**NENF – Neudesin, Macaca mulatta**

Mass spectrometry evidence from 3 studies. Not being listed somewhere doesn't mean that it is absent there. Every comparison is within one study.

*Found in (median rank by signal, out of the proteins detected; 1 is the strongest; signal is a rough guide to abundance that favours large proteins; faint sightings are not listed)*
pituitary gland | rank 1400 of 7200 (1 study)
femoral artery | rank 1400 of 3500 (1 study)
hypothalamus | rank 2000 of 6100 (1 study)
uterus | rank 1800 of 4800 (1 study)
adrenal gland | rank 2400 of 7100 (1 study)
kidney | rank 2300 of 5900 (1 study)
carotid artery | rank 2100 of 4500 (1 study)
fallopian tube | rank 2600 of 6400 (1 study)
aortic arch | rank 2200 of 4800 (1 study)
superior temporal gyrus | rank 2500 of 6000 (1 study)
ovary | rank 2200 of 4400 (1 study)
supramarginal gyrus | rank 2700 of 6200 (1 study)
thyroid gland | rank 2400 of 5000 (1 study)
femoral vein | rank 2000 of 3300 (1 study)
frontal pole | rank 2800 of 6000 (1 study)
heart | rank 2100 of 3300 (1 study)
liver | rank 2900 of 4900 (1 study)
pancreas | rank 3000 of 5300 (1 study)
hippocampus | rank 3300 of 5800 (1 study)
duodenum | rank 3900 of 5900 (1 study)
thymus | rank 4200 of 6800 (1 study)
spleen | rank 4300 of 6400 (1 study)

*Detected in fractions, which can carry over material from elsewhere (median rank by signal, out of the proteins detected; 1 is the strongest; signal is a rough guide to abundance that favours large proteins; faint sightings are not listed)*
prefrontal cortex, heat-stable fraction | rank 330 of 1200 (1 study)

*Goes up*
gestation day 135 vs day 85 — albumin-depleted amniotic fluid from pregnant rhesus macaques — 1.5× (n=7)